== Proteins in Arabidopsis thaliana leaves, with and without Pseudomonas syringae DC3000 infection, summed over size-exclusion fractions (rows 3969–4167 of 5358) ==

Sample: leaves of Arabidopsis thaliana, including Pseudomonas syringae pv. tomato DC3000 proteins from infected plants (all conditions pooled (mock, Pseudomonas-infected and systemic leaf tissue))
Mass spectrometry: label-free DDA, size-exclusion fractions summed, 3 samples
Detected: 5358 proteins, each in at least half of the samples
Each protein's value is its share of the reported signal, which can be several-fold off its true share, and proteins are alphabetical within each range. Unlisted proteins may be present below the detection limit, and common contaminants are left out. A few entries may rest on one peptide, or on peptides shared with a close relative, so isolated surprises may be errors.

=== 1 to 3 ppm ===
Gene	Description	Organism
4CL2	4-coumarate--CoA ligase 2	Arabidopsis thaliana
AAC1	ADP,ATP carrier protein 1, mitochondrial	Arabidopsis thaliana
AAS	Pyridoxal phosphate (PLP)-dependent transferases superfamily protein	Arabidopsis thaliana
ABCF4	ABC transporter F family member 4	Arabidopsis thaliana
acpP	Acyl carrier protein	Pseudomonas syringae
AED1	Aspartyl protease AED1	Arabidopsis thaliana
AGO5	Protein argonaute 5	Arabidopsis thaliana
ARC5	Dynamin-like protein ARC5	Arabidopsis thaliana
ARP3	Actin-related protein 3	Arabidopsis thaliana
At1g04680	Probable pectate lyase 1	Arabidopsis thaliana
At1g06620	1-aminocyclopropane-1-carboxylate oxidase homolog 1	Arabidopsis thaliana
At1g08370	mRNA-decapping enzyme-like protein	Arabidopsis thaliana
At1g17330	At1g17330	Arabidopsis thaliana
At1g24300	GYF domain-containing protein	Arabidopsis thaliana
At1g35190	2-oxoglutarate (2OG) and Fe(II)-dependent oxygenase superfamily protein	Arabidopsis thaliana
At1g42960	Inner membrane localized protein	Arabidopsis thaliana
At1g43560	Thioredoxin Y2, chloroplastic	Arabidopsis thaliana
At1g45110	At1g45110	Arabidopsis thaliana
At1g51730	Ubiquitin-conjugating enzyme family protein	Arabidopsis thaliana
At1g60080	Ribosomal RNA-processing protein 43	Arabidopsis thaliana
At1g61150	LisH and RanBPM domains containing protein	Arabidopsis thaliana
At1g66940	non-specific serine/threonine protein kinase	Arabidopsis thaliana
At1g69340	Appr-1-p processing enzyme family protein	Arabidopsis thaliana
At2g03980	GDSL esterase/lipase At2g03980	Arabidopsis thaliana
At2g14610	Pathogenesis-related protein 1	Arabidopsis thaliana
At2g17033	Pentatricopeptide (PPR) repeat-containing protein	Arabidopsis thaliana
At2g18560	Glycosyltransferase	Arabidopsis thaliana
At2g23200	Probable receptor-like protein kinase At2g23200	Arabidopsis thaliana
At2g27710	60S acidic ribosomal protein family	Arabidopsis thaliana
At2g28720	Histone H2B.3	Arabidopsis thaliana
At2g35810	Ureidoglycolate hydrolase	Arabidopsis thaliana
At2g39270	Probable adenylate kinase 6, chloroplastic	Arabidopsis thaliana
At2g41380	At2g41380	Arabidopsis thaliana
At2g44525	NADH dehydrogenase [ubiquinone] 1 alpha subcomplex assembly factor 3	Arabidopsis thaliana
At3g02650	Small ribosomal subunit protein mS80 (rPPR6)	Arabidopsis thaliana
At3g02740	Eukaryotic aspartyl protease family protein	Arabidopsis thaliana
At3g07030	Alba DNA/RNA-binding protein	Arabidopsis thaliana
At3g08780	AT3G08780 protein	Arabidopsis thaliana
At3g09250	Nuclear transport factor 2 (NTF2) family protein	Arabidopsis thaliana
At3g16220	At3g16220	Arabidopsis thaliana
At3g16710	Putative pentatricopeptide repeat-containing protein At3g16710, mitochondrial	Arabidopsis thaliana
At3g28700	Protein arginine methyltransferase NDUFAF7	Arabidopsis thaliana
At3g56840	L-2-hydroxyglutarate dehydrogenase, mitochondrial	Arabidopsis thaliana
At4g01700	At4g01700	Arabidopsis thaliana
At4g10100	Molybdopterin synthase sulfur carrier subunit	Arabidopsis thaliana
At4g11790	AT4g11790/T5C23_220	Arabidopsis thaliana
At4g21770	RNA pseudouridine synthase 6, chloroplastic	Arabidopsis thaliana
At4g23680	AT4g23680/F9D16_150	Arabidopsis thaliana
At5g10830	At5g10830	Arabidopsis thaliana
At5g12410	At5g12410	Arabidopsis thaliana
At5g18940	Mo25 family protein	Arabidopsis thaliana
At5g21105	Plant L-ascorbate oxidase	Arabidopsis thaliana
At5g26110	non-specific serine/threonine protein kinase	Arabidopsis thaliana
At5g38990	Probable receptor-like protein kinase At5g38990	Arabidopsis thaliana
At5g40420	Oleosin 21.2 kDa	Arabidopsis thaliana
At5g65685	starch synthase	Arabidopsis thaliana
ATBBE-LIKE	FAD-binding Berberine family protein	Arabidopsis thaliana
ATE1	ATPase E1	Arabidopsis thaliana
ATG7	Ubiquitin-like modifier-activating enzyme atg7	Arabidopsis thaliana
ATNPC1-2	Patched family protein	Arabidopsis thaliana
atpC	ATP synthase epsilon chain	Pseudomonas syringae
ATR1	NADPH--cytochrome P450 reductase 1	Arabidopsis thaliana
AUG4	AUGMIN subunit 4	Arabidopsis thaliana
BBD1	Bifunctional nuclease 1	Arabidopsis thaliana
BCA6	Beta carbonic anhydrase 6, mitochondrial	Arabidopsis thaliana
BRCC36A	Mov34/MPN/PAD-1 family protein	Arabidopsis thaliana
CAF1-6	Probable CCR4-associated factor 1 homolog 6	Arabidopsis thaliana
CAR11	Protein C2-DOMAIN ABA-RELATED 11	Arabidopsis thaliana
CDA6	Cytidine deaminase 6	Arabidopsis thaliana
ChlADR2	NADPH-dependent aldehyde reductase 2, chloroplastic	Arabidopsis thaliana
CM1	Chorismate mutase 1, chloroplastic	Arabidopsis thaliana
CML12	Calmodulin-like protein 12	Arabidopsis thaliana
CML14	Probable calcium-binding protein CML14	Arabidopsis thaliana
COR47	Dehydrin COR47	Arabidopsis thaliana
CRB	12S seed storage protein CRB	Arabidopsis thaliana
CRSP	CO(2)-response secreted protease	Arabidopsis thaliana
CRWN3	Protein CROWDED NUCLEI 3	Arabidopsis thaliana
CUL3A	Cullin-3A	Arabidopsis thaliana
DCR	BAHD acyltransferase DCR	Arabidopsis thaliana
DL3551W	HAT transposon superfamily	Arabidopsis thaliana
eda-1	2-dehydro-3-deoxy-phosphogluconate aldolase	Pseudomonas syringae
EXO	Protein EXORDIUM	Arabidopsis thaliana
FLA16	Fasciclin-like arabinogalactan protein 16	Arabidopsis thaliana
FOLD1	Bifunctional protein FolD 1, mitochondrial	Arabidopsis thaliana
FPP4	Filament-like plant protein 4	Arabidopsis thaliana
ftsZ	Cell division protein FtsZ	Pseudomonas syringae
FXG1	Alpha-L-fucosidase 3	Arabidopsis thaliana
G6PD2	Glucose-6-phosphate 1-dehydrogenase 2, chloroplastic	Arabidopsis thaliana
GAMMACAL1	Gamma carbonic anhydrase-like 1, mitochondrial	Arabidopsis thaliana
gcvT	Aminomethyltransferase	Pseudomonas syringae
GET3A	ATPase GET3A	Arabidopsis thaliana
GH3.2	Indole-3-acetic acid-amido synthetase GH3.2	Arabidopsis thaliana
glnK	Nitrogen regulatory protein P-II	Pseudomonas syringae
GLYI7	At1g80160	Arabidopsis thaliana
gmk	Guanylate kinase	Pseudomonas syringae
GNAT9	GCN5-related N-acetyltransferase 9	Arabidopsis thaliana
GNK	N-acetyl-D-glucosamine kinase	Arabidopsis thaliana
gshB	Glutathione synthetase	Pseudomonas syringae
HAC5	histone acetyltransferase	Arabidopsis thaliana
HBS1	AT5G10630 protein	Arabidopsis thaliana
HERK1	Receptor-like protein kinase HERK 1	Arabidopsis thaliana
HMT3	Homocysteine S-methyltransferase 3	Arabidopsis thaliana
HPPR4	D-isomer specific 2-hydroxyacid dehydrogenase family protein	Arabidopsis thaliana
hslU	ATP-dependent protease ATPase subunit HslU	Pseudomonas syringae
IPS3	Probable inositol 3-phosphate synthase isozyme 3	Arabidopsis thaliana
IQM1	IQ domain-containing protein IQM1	Arabidopsis thaliana
KIX9	Histone acetyltransferase	Arabidopsis thaliana
KTI12	Protein KTI12 homolog	Arabidopsis thaliana
LFR	Armadillo repeat-containing protein LFR	Arabidopsis thaliana
MAJ23.60	peptidyl-tRNA hydrolase	Arabidopsis thaliana
MCK7.28	E3 ubiquitin-protein ligase listerin	Arabidopsis thaliana
MES9	Methylesterase 9	Arabidopsis thaliana
MSRA1	Peptide methionine sulfoxide reductase A1	Arabidopsis thaliana
MWF20.16	2-oxoglutarate (2OG) and Fe(II)-dependent oxygenase superfamily protein	Arabidopsis thaliana
NAD7	NADH dehydrogenase [ubiquinone] iron-sulfur protein 2	Arabidopsis thaliana
NAR1	Protein NAR1	Arabidopsis thaliana
NAS4	Probable nicotianamine synthase 4	Arabidopsis thaliana
NLE1	Notchless protein homolog	Arabidopsis thaliana
NOT9A	Cell differentiation, Rcd1-like protein	Arabidopsis thaliana
nrdA	Ribonucleoside-diphosphate reductase	Pseudomonas syringae
NTAQ1	Protein N-terminal glutamine amidohydrolase	Arabidopsis thaliana
PAC2	Bifunctional inhibitor/lipid-transfer protein/seed storage 2S albumin superfamily protein	Arabidopsis thaliana
PCK2	Phosphoenolpyruvate carboxykinase (ATP) 2	Arabidopsis thaliana
PDPK1	3-phosphoinositide-dependent protein kinase 1	Arabidopsis thaliana
PER31	Peroxidase 31	Arabidopsis thaliana
PER47	Peroxidase 47	Arabidopsis thaliana
phbA-1	Acetyl-CoA acetyltransferase	Pseudomonas syringae
PHOX4	Protein PHOX4	Arabidopsis thaliana
PIP2-6	Probable aquaporin PIP2-6	Arabidopsis thaliana
PIRL1	Plant intracellular Ras-group-related LRR protein 1	Arabidopsis thaliana
PK3	non-specific serine/threonine protein kinase	Arabidopsis thaliana
PRXIIC	Peroxiredoxin-2C	Arabidopsis thaliana
PSL4	Glucosidase 2 subunit beta	Arabidopsis thaliana
PSPTO_0087	Bacterial extracellular solute-binding protein, family 5	Pseudomonas syringae
PSPTO_0464	Glycine betaine/L-proline ABC transporter, periplasmic substrate-binding protein	Pseudomonas syringae
PSPTO_0491	Tat (Twin-arginine translocation) pathway signal sequence domain protein	Pseudomonas syringae
PSPTO_0791	Phosphonate ABC transporter, periplasmic phosphonate-binding protein, putative	Pseudomonas syringae
PSPTO_1070	Lipopolysaccharide biosynthesis protein	Pseudomonas syringae
PSPTO_1126	Renalase	Pseudomonas syringae
PSPTO_1491	Tellurite resistance TerB family protein	Pseudomonas syringae
PSPTO_2274	N-acetyltransferase domain-containing protein	Pseudomonas syringae
PSPTO_2289	aconitate hydratase	Pseudomonas syringae
PSPTO_2315	DUF469 domain-containing protein	Pseudomonas syringae
PSPTO_2737	Enoyl-CoA hydratase/isomerase family protein	Pseudomonas syringae
PSPTO_3495	IolD protein	Pseudomonas syringae
PSPTO_4031	AMP nucleosidase	Pseudomonas syringae
PSPTO_4161	Glutaredoxin	Pseudomonas syringae
PSPTO_4529	Uncharacterized protein	Pseudomonas syringae
PSPTO_5308	Aminotransferase, class III	Pseudomonas syringae
PSPTO_5316	Putative aliphatic sulfonates-binding protein	Pseudomonas syringae
purF	Amidophosphoribosyltransferase	Pseudomonas syringae
PUX10	Plant UBX domain-containing protein 10	Arabidopsis thaliana
RABA4B	Ras-related protein RABA4b	Arabidopsis thaliana
RABB1C	Ras-related protein RABB1c	Arabidopsis thaliana
RABE1D	Ras-related protein RABE1d	Arabidopsis thaliana
RIBF1	FAD synthetase 1, chloroplastic	Arabidopsis thaliana
rlmL	Ribosomal RNA large subunit methyltransferase K/L	Pseudomonas syringae
RNC1	Ribonuclease III domain-containing protein RNC1, chloroplastic	Arabidopsis thaliana
RPA2A	Replication protein A 32 kDa subunit A	Arabidopsis thaliana
RPA3B	Replication protein A 14 kDa subunit B	Arabidopsis thaliana
RPS14C	Small ribosomal subunit protein uS11x	Arabidopsis thaliana
RRP46	Exosome complex exonuclease RRP46 homolog	Arabidopsis thaliana
SAE1B-2	SUMO-activating enzyme subunit 1B-2	Arabidopsis thaliana
SBT2.1	Subtilisin-like protease SBT2.1	Arabidopsis thaliana
SCPL10	Serine carboxypeptidase-like 10	Arabidopsis thaliana
SCPL7	Serine carboxypeptidase-like 7	Arabidopsis thaliana
SNF72	SNF7 family protein	Arabidopsis thaliana
SR	Serine racemase	Arabidopsis thaliana
SRK2C	Serine/threonine-protein kinase SRK2C	Arabidopsis thaliana
SRK2D	Serine/threonine-protein kinase SRK2D	Arabidopsis thaliana
sthA	Soluble pyridine nucleotide transhydrogenase	Pseudomonas syringae
STP1	Sugar transport protein 1	Arabidopsis thaliana
TFIIA-S	Transcription initiation factor IIA subunit 2	Arabidopsis thaliana
TGD3	Protein TRIGALACTOSYLDIACYLGLYCEROL 3, chloroplastic	Arabidopsis thaliana
thrS	Threonine--tRNA ligase	Pseudomonas syringae
TIF4A-3	Eukaryotic initiation factor 4A-3	Arabidopsis thaliana
TMS	Transducin family protein / WD-40 repeat family protein	Arabidopsis thaliana
TOPP1	Serine/threonine-protein phosphatase PP1 isozyme 1	Arabidopsis thaliana
TOPP8	Serine/threonine-protein phosphatase PP1 isozyme 8	Arabidopsis thaliana
tpiA	Triosephosphate isomerase	Pseudomonas syringae
TPS1	Alpha,alpha-trehalose-phosphate synthase [UDP-forming] 1	Arabidopsis thaliana
TRM61	tRNA (adenine(58)-N(1))-methyltransferase	Arabidopsis thaliana
TRME	At1g78010	Arabidopsis thaliana
trpS	Tryptophan--tRNA ligase	Pseudomonas syringae
TTN1	ARM repeat superfamily protein	Arabidopsis thaliana
TUBB1	Tubulin beta-1 chain	Arabidopsis thaliana
TUBB8	Tubulin beta-8 chain	Arabidopsis thaliana
U2B''	U2 small nuclear ribonucleoprotein B''	Arabidopsis thaliana
UGT76C5	UDP-glycosyltransferase 76C5	Arabidopsis thaliana
UGT84A4	UDP-glycosyltransferase 84A4	Arabidopsis thaliana
UGT85A4	UDP-glycosyltransferase 85A4	Arabidopsis thaliana
VPS33	Vacuolar protein-sorting-associated protein 33 homolog	Arabidopsis thaliana
VPS36	Vacuolar protein sorting-associated protein 36	Arabidopsis thaliana
VTE3	2-methyl-6-phytyl-1,4-hydroquinone methyltransferase, chloroplastic	Arabidopsis thaliana
VTI11	Vesicle transport v-SNARE 11	Arabidopsis thaliana
WLIN2A	LIM domain-containing protein WLIM2a	Arabidopsis thaliana
XI-1	Myosin-5	Arabidopsis thaliana
XPO1B	Protein EXPORTIN 1B	Arabidopsis thaliana
ZFWD1	Zinc finger CCCH domain-containing protein 48	Arabidopsis thaliana